**Saccharomyces cerevisiae T-complex protein 1 subunit delta (CCT4)**

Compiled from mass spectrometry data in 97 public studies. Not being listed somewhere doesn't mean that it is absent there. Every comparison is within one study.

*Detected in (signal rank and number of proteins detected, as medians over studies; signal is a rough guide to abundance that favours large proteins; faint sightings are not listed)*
  cultured cells: no. 440 of 3000 (87 studies, middle half 360 to 570)
  meiotic cells: no. 520 of 2600 (1 study)
  colonies: no. 1100 of 2500 (1 study)

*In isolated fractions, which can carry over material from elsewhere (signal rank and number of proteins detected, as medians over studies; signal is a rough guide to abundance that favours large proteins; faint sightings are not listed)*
  cultured cells, carbonate-washed membranes: no. 190 of 2900 (1 study)
  cultured cells, ribosomes: no. 170 of 1900 (1 study)
  cultured cells, crude membranes: no. 280 of 3500 (1 study)
  cultured cells, insoluble fraction: no. 260 of 3000 (2 studies, 260 to 270)
  cultured cells, nucleus: no. 380 of 3400 (1 study)
  cultured cells, chromatin: no. 440 of 4300 (2 studies, 380 to 520)
  cultured cells, 78,000 g pellet: no. 400 of 2800 (1 study)
  cultured cells, cytosol: no. 400 of 2600 (1 study)
  cultured cells, ER membranes, Elo3 immunoisolation: no. 390 of 2100 (1 study)
  cultured cells, soluble fraction: no. 420 of 2200 (4 studies, 330 to 530)
  cultured cells, monosome fraction F1: no. 300 of 1000 (1 study)
  cultured cells, 24,000 g pellet: no. 570 of 3400 (1 study)
  cultured cells, ER membranes, Rtn1 immunoisolation: no. 400 of 1600 (1 study)
  cultured cells, 12,000 g pellet: no. 760 of 3600 (1 study)
  cultured cells, 1,000 g pellet: no. 930 of 3900 (1 study)
  cultured cells, 6,000 g pellet: no. 1000 of 4000 (1 study)
  cultured cells, 3,000 g pellet: no. 1100 of 3900 (1 study)

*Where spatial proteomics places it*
  cytosol: yeast cells

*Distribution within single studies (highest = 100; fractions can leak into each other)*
  fractions of cultured cells: 100 kDa filter retentate 100, 30 kDa filter retentate 50, 50 kDa filter retentate 46
  fractions of cultured cells: cytosol 100, 78,000 g pellet 71, 24,000 g pellet 55, 1,000 g pellet 47, down to 6,000 g pellet 39

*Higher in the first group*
  37 °C for 30 min then recovery at 25 °C vs 25 °C, in soluble fraction of Saccharomyces cerevisiae cultures: 1.5-fold (n=3)
  nitrogen limitation (C/N 50) vs carbon limitation, in Saccharomyces cerevisiae chemostat cultures at dilution rate 0.2 per hour: 1.8-fold (n=2)
  Zeocin vs untreated, in wild-type cells, in chromatin fraction of alpha-factor G1-arrested Saccharomyces cerevisiae cells: 1.3-fold (n=3)

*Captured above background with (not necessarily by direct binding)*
  wild-type uS5-FTP pull-down vs FTP alone, in FTP affinity purifications from Saccharomyces cerevisiae cells: quantified only in uS5 wild type (n=4)
  Pex3-TurboID pull-down vs control without TurboID, both with 100 µM biotin for 3 h, in streptavidin pull-downs from Saccharomyces cerevisiae cells overexpressing Pex3 under the TEF1 promoter, grown in YPAD with biotin: 6-fold (n=3)
  HA-Gid11 pull-down vs untagged control, cells grown on ethanol, in anti-HA pull-downs from Saccharomyces cerevisiae cells grown on ethanol: 3.5-fold (n=4)

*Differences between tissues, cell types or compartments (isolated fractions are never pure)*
  pellet vs supernatant fraction, unstressed, in high-speed sedimentation fractions of cross-linked lysate of Saccharomyces cerevisiae cells expressing Myc-tagged Tpk3: 4.8-fold lower (n=3)
  Rtn1-isolated ER membranes vs whole cell lysate, in Saccharomyces cerevisiae cells expressing Rtn1 bait grown in SCD complete medium: 2-fold higher (n=3)